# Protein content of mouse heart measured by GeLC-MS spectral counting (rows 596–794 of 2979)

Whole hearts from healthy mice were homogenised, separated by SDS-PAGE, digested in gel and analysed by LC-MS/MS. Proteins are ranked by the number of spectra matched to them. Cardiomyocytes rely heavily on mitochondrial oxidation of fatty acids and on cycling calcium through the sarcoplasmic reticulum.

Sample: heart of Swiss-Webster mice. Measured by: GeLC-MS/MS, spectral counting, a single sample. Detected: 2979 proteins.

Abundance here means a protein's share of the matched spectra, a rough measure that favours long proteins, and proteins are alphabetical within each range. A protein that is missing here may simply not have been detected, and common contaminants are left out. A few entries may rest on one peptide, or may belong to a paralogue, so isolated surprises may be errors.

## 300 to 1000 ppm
- aldo-keto reductase family 1, member B10 (2310005E10Rik) [IPI00222284]
- Iron-sulfur clusters transporter ABCB7, mitochondrial (Abcb7) [Q61102]
- Multidrug resistance-associated protein 1 (Abcc1) [O35379]
- ATP-binding cassette sub-family C member 9 (Abcc9) [P70170]
- 3-ketoacyl-CoA thiolase A, peroxisomal (Acaa1a) [Q921H8]
- Acyl-coenzyme A thioesterase 1 (Acot1) [O55137]
- Medium-chain acyl-CoA ligase ACSF2, mitochondrial (Acsf2) [Q8VCW8]
- Actin-related protein 3 (Actr3) [Q99JY9]
- Adenosine kinase (Adk) [P55264]
- Adenylosuccinate lyase (Adsl) [P54822]
- Adenosylhomocysteinase (Ahcy) [P50247]
- A-kinase anchor protein 1, mitochondrial (Akap1) [O08715]
- Delta-aminolevulinic acid dehydratase (Alad) [P10518]
- Mitochondrial 10-formyltetrahydrofolate dehydrogenase (Aldh1l2) [Q8K009]
- Annexin A1 (Anxa1) [P10107]
- AP-1 complex subunit beta-1 (Ap1b1) [O35643]
- AP-2 complex subunit alpha-1 (Ap2a1) [P17426]
- C->U-editing enzyme APOBEC-2 (Apobec2) [Q9WV35]
- Apolipoprotein E (Apoe) [P08226]
- Rho guanine nucleotide exchange factor 12 (Arhgef12) [Q8R4H2]
- Aspartyl/asparaginyl beta-hydroxylase (Asph) [Q8BSY0]
- ATPase family AAA domain-containing protein 3A (Atad3a) [Q925I1]
- Plasma membrane calcium-transporting ATPase 1 (Atp2b1) [G5E829]
- Plasma membrane calcium-transporting ATPase 2 (Atp2b2) [Q9R0K7]
- Putative uncharacterized protein (Atp5l) [IPI00133342]
- Methylglutaconyl-CoA hydratase, mitochondrial (Auh) [Q9JLZ3]
- B-cell receptor-associated protein 31 (Bcap31) [Q61335]
- Brain protein 44-like protein (Brp44l) [IPI00124292]
- Basigin (Bsg) [P18572]
- Complement C2 (C2) [P21180]
- Calumenin (Calu) [O35887]
- Calcium/calmodulin-dependent protein kinase type II subunit delta (Camk2d) [Q6PHZ2]
- Caveolin-1 (Cav1) [P49817]
- T-complex protein 1 subunit delta (Cct4) [P80315]
- Serine/threonine-protein kinase MRCK beta (Cdc42bpb) [Q7TT50]
- Carboxylesterase 3 (Ces3) [IPI00387289]
- CDGSH iron-sulfur domain-containing protein 1 (Cisd1) [Q91WS0]
- Cytoskeleton-associated protein 4 (Ckap4) [Q8BMK4]
- Chloride intracellular channel protein 1 (Clic1) [Q9Z1Q5]
- Collagen alpha-1(XV) chain (Col15a1) [O35206]
- Cytochrome c oxidase subunit 5A, mitochondrial (Cox5a) [P12787]
- Catenin beta-1 (Ctnnb1) [Q02248]
- NADH-cytochrome b5 reductase 3 (Cyb5r3) [Q9DCN2]
- Cytoplasmic FMR1-interacting protein 1 (Cyfip1) [Q7TMB8]
- Aspartyl-tRNA synthetase, cytoplasmic (Dars) [IPI00122743]
- Dehydrogenase/reductase SDR family member 4 (Dhrs4) [Q99LB2]
- DIP2 disco-interacting protein 2 homolog C (Dip2c) [IPI00875553]
- Enhancer of mRNA-decapping protein 4 (Edc4) [Q3UJB9]
- Elongation factor 1-delta (Eef1d) [P57776]
- Eukaryotic translation initiation factor 5A-1 (Eif5a) [P63242]
- Endonuclease G, mitochondrial (Endog) [O08600]
- Four and a half LIM domains protein 1 (Fhl1) [P97447]
- Peptidyl-prolyl cis-trans isomerase FKBP1A (Fkbp1a) [P26883]
- Peptidyl-prolyl cis-trans isomerase FKBP3 (Fkbp3) [Q62446]
- Glycyl-tRNA synthetase (Gars) [IPI00112555]
- 1,4-alpha-glucan-branching enzyme (Gbe1) [Q9D6Y9]
- Golgi-specific brefeldin A-resistance guanine nucleotide exchange factor 1 (Gbf1) [Q6DFZ1]
- Lactoylglutathione lyase (Glo1) [Q9CPU0]
- High mobility group protein B1 (Gm15387) [IPI00420261]
- NADH dehydrogenase [ubiquinone] 1 beta subcomplex subunit 4 (Gm3244) [IPI00132390]
- GMP synthase [glutamine-hydrolyzing] (Gmps) [Q3THK7]
- Guanine nucleotide-binding protein G(i) subunit alpha-2 (Gnai2) [P08752]
- Guanine nucleotide-binding protein G(I)/G(S)/G(T) subunit beta-1 (Gnb1) [P62874]
- Guanine nucleotide-binding protein subunit beta-2-like 1 (Gnb2l1) [IPI00317740]
- Glyoxylate reductase/hydroxypyruvate reductase (Grhpr) [Q91Z53]
- GrpE protein homolog 1, mitochondrial (Grpel1) [Q99LP6]
- Glutathione S-transferase Mu 5 (Gstm5) [P48774]
- Holocytochrome c-type synthase (Hccs) [P53702]
- Probable E3 ubiquitin-protein ligase HERC4 (Herc4) [Q6PAV2]
- Protein-cysteine N-palmitoyltransferase HHAT-like protein (Hhatl) [Q9D1G3]
- Adenosine 5'-monophosphoramidase HINT1 (Hint1) [P70349]
- Huntingtin (Htt) [P42859]
- Importin-9 (Ipo9) [Q91YE6]
- Integrin alpha-6 (Itga6) [Q61739]
- lysyl-tRNA synthetase isoform 1 (Kars) [IPI00469103]
- Plastin-2 (Lcp1) [Q61233]
- Galectin-1 (Lgals1) [P16045]
- Ezrin (LOC100044177) [IPI00330862]
- Ubiquitin thioesterase OTUB1 (LOC100046081) [IPI00154004]
- Disks large homolog 1 (LOC100047603) [IPI00125861]
- Microtubule-associated protein RP/EB family member 2 (Mapre2) [Q8R001]
- Myristoylated alanine-rich C-kinase substrate (Marcks) [P26645]
- Methionyl-tRNA synthetase, cytoplasmic (Mars) [IPI00461469]
- Cell surface glycoprotein MUC18 (Mcam) [Q8R2Y2]
- Transport and Golgi organization protein 1 homolog (Mia3) [Q8BI84]
- Malonyl-CoA decarboxylase, mitochondrial (Mlycd) [Q99J39]
- 3-mercaptopyruvate sulfurtransferase (Mpst) [Q99J99]
- Metaxin-2 (Mtx2) [O88441]
- Myosin regulatory light chain 2, ventricular/cardiac muscle isoform (Myl2) [P51667]
- NADH dehydrogenase [ubiquinone] 1 alpha subcomplex subunit 7 (Ndufa7) [Q9Z1P6]
- NADH dehydrogenase [ubiquinone] 1 subunit C2 (Ndufc2) [Q9CQ54]
- NADH dehydrogenase [ubiquinone] iron-sulfur protein 6, mitochondrial (Ndufs6) [P52503]
- NADH dehydrogenase [ubiquinone] iron-sulfur protein 7, mitochondrial (Ndufs7) [Q9DC70]
- OCIA domain-containing protein 1 (Ociad1) [Q9CRD0]
- UDP-N-acetylglucosamine--peptide N-acetylglucosaminyltransferase 110 kDa subunit (Ogt) [Q8CGY8]
- Oxysterol-binding protein 1 (Osbp) [Q3B7Z2]
- Protein kinase C and casein kinase substrate in neurons protein 2 (Pacsin2) [Q9WVE8]
- Protein-L-isoaspartate(D-aspartate) O-methyltransferase (Pcmt1) [P23506]
- Platelet endothelial cell adhesion molecule (Pecam1) [Q08481]
- Phospholipase A-2-activating protein (Plaa) [P27612]
- 1-phosphatidylinositol 4,5-bisphosphate phosphodiesterase gamma-1 (Plcg1) [Q62077]
- Plasminogen (Plg) [P20918]
- Peptidyl-prolyl cis-trans isomerase F, mitochondrial (Ppif) [Q99KR7]
- Serine/threonine-protein phosphatase PP1-gamma catalytic subunit (Ppp1cc) [P63087]
- Serine/threonine-protein phosphatase 2A catalytic subunit beta isoform (Ppp2cb) [P62715]
- cAMP-dependent protein kinase catalytic subunit alpha (Prkaca) [P05132]
- Proteasome subunit alpha type-6 (Psma6) [Q9QUM9]
- Proteasome subunit beta type-2 (Psmb2) [Q9R1P3]
- Proteasome subunit beta type-7 (Psmb7) [P70195]
- 26S proteasome non-ATPase regulatory subunit 3 (Psmd3) [P14685]
- Proteasome activator complex subunit 4 (Psme4) [Q5SSW2]
- Prostaglandin reductase 2 (Ptgr2) [Q8VDQ1]
- Ras-related protein Rab-10 (Rab10) [P61027]
- Ras-related protein Rab-2A (Rab2a) [P53994]
- Arginyl-tRNA synthetase, cytoplasmic (Rars) [IPI00315488]
- Small ribosomal subunit protein eS1 (Rps3a) [P97351]
- Small ribosomal subunit protein eS4 (Rps4x) [P62702]
- Serine/threonine-protein phosphatase 6 regulatory subunit 3 (Saps3) [IPI00122858]
- Protein transport protein Sec23A (Sec23a) [Q01405]
- Serpin B6 (Serpinb6a) [IPI00121471]
- Long-chain fatty acid transport protein 1 (Slc27a1) [Q60714]
- Transgelin (Tagln) [P37804]
- Transgelin-2 (Tagln2) [Q9WVA4]
- Threonyl-tRNA synthetase, cytoplasmic (Tars) [IPI00468688]
- TBC1 domain family member 4 (Tbc1d4) [Q8BYJ6]
- Mitochondrial import inner membrane translocase subunit TIM44 (Timm44) [O35857]
- 182 kDa tankyrase-1-binding protein (Tnks1bp1) [P58871]
- Troponin T, cardiac muscle (Tnnt2) [P50752]
- Tropomyosin alpha-4 chain (Tpm4) [Q6IRU2]
- thyroid hormone receptor interactor 11 (Trip11) [IPI00380829]
- (E3-independent) E2 ubiquitin-conjugating enzyme UBE2O (Ube2o) [Q6ZPJ3]
- Ubiquitin carboxyl-terminal hydrolase 15 (Usp15) [Q8R5H1]
- Exportin-7 (Xpo7) [Q9EPK7]
- 14-3-3 protein theta (Ywhaq) [P68254]

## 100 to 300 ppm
- Protein KIAA1967 homolog (2610301G19Rik) [IPI00123624]
- AP2-associated protein kinase 1 (Aak1) [Q3UHJ0]
- Acyl-coenzyme A thioesterase 2, mitochondrial (Acot2) [Q9QYR9]
- Alpha-actinin-4 (Actn4) [P57780]
- Activator of 90 kDa heat shock protein ATPase homolog 1 (Ahsa1) [Q8BK64]
- Succinate-semialdehyde dehydrogenase, mitochondrial (Aldh5a1) [Q8BWF0]
- Brefeldin A-inhibited guanine nucleotide-exchange protein 2 (Arfgef2) [A2A5R2]
- Actin-related protein 2/3 complex subunit 2 (Arpc2) [Q9CVB6]
- Outer mitochondrial transmembrane helix translocase (Atad1) [Q9D5T0]
- Calpain small subunit 1 (Capns1) [O88456]
- F-actin-capping protein subunit alpha-2 (Capza2) [P47754]
- 3-oxoacyl-[acyl-carrier-protein] reductase (Cbr4) [Q91VT4]
- Cytochrome c oxidase subunit 6B1 (Cox6b1) [P56391]
- Cathepsin B (Ctsb) [P10605]
- Cytochrome b (CYTB) [IPI00128261]
- Cytoplasmic dynein 1 light intermediate chain 1 (Dync1li1) [Q8R1Q8]
- Oxaloacetate tautomerase Fahd2a, mitochondrial (Fahd2a) [Q3TC72]
- Constitutive coactivator of PPAR-gamma-like protein 1 (Fam120a) [IPI00830478]
- Fascin (Fscn1) [Q61553]
- Ribosome-releasing factor 2, mitochondrial (Gfm2) [Q8R2Q4]
- GTPase IMAP family member 4 (Gimap4) [Q99JY3]
- Phosphatidylinositol-glycan-specific phospholipase D (Gpld1) [O70362]
- Gelsolin (Gsn) [P13020]
- Maleylacetoacetate isomerase (Gstz1) [Q9WVL0]
- Estradiol 17-beta-dehydrogenase 8 (H2-Ke6) [IPI00115598]
- Heterogeneous nuclear ribonucleoproteins A2/B1 (Hnrnpa2b1) [O88569]
- Hypoxanthine-guanine phosphoribosyltransferase (Hprt1) [P00493]
- Heat shock protein 105 kDa (Hsph1) [Q61699]
- Integrin alpha-5 (Itga5) [P11688]
- C-Jun-amino-terminal kinase-interacting protein 3 (Mapk8ip3) [Q9ESN9]
- Microtubule-associated protein RP/EB family member 1 (Mapre1) [Q61166]
- Enoyl-[acyl-carrier-protein] reductase, mitochondrial (Mecr) [Q9DCS3]
- Muscle-related coiled-coil protein (Murc) [IPI00109505]
- NADH dehydrogenase [ubiquinone] 1 alpha subcomplex subunit 3 (Ndufa3) [Q9CQ91]
- NADH dehydrogenase [ubiquinone] 1 beta subcomplex subunit 5, mitochondrial (Ndufb5) [Q9CQH3]
- NADH dehydrogenase [ubiquinone] iron-sulfur protein 4, mitochondrial (Ndufs4) [Q9CXZ1]
- Natriuretic peptides A (Nppa) [P05125]
- 4'-phosphopantetheine phosphatase (Pank4) [Q80YV4]
- Poly(rC)-binding protein 1 (Pcbp1) [P60335]
- PDZ and LIM domain protein 1 (Pdlim1) [O70400]
- Putative uncharacterized protein (Peci) [IPI00322931]
- 6-phosphogluconolactonase (Pgls) [Q9CQ60]
- Phosphorylase b kinase regulatory subunit beta (Phkb) [Q7TSH2]
- Plastin-3 (Pls3) [Q99K51]
- Purine nucleoside phosphorylase (Pnp1) [IPI00315452]
- Peptidyl-prolyl cis-trans isomerase B (Ppib) [P24369]
- Proteasome subunit alpha type-4 (Psma4) [Q9R1P0]
- Proteasome subunit beta type-5 (Psmb5) [O55234]
- 26S proteasome regulatory subunit 8 (Psmc5) [P62196]
- Peroxidasin homolog (Pxdn) [Q3UQ28]
- Rab3 GTPase-activating protein non-catalytic subunit (Rab3gap2) [Q8BMG7]
- Ras-related protein Rab-5C (Rab5c) [P35278]
- E3 ubiquitin-protein ligase RNF123 (Rnf123) [Q5XPI3]
- Ras suppressor protein 1 (Rsu1) [Q01730]
- Sacsin (Sacs) [Q9JLC8]
- Spliceosome associated factor 3, U4/U6 recycling protein (Sart3) [Q9JLI8]
- Serine protease inhibitor A3C (Serpina3c) [P29621]
- U5 small nuclear ribonucleoprotein 200 kDa helicase (Snrnp200) [Q6P4T2]
- Signal transducer and activator of transcription 5A (Stat5a) [P42230]
- Succinate--CoA ligase [GDP-forming] subunit beta, mitochondrial (Suclg2) [Q9Z2I8]
- Thrombospondin-1 (Thbs1) [P35441]
- Tubulin alpha-4A chain (Tuba4a) [P68368]
- Ubiquitin-activating enzyme E1-like (Ube1l) [IPI00119817]
- Vesicle-associated membrane protein-associated protein A (Vapa) [Q9WV55]
- 14-3-3 protein eta (Ywhah) [P68510]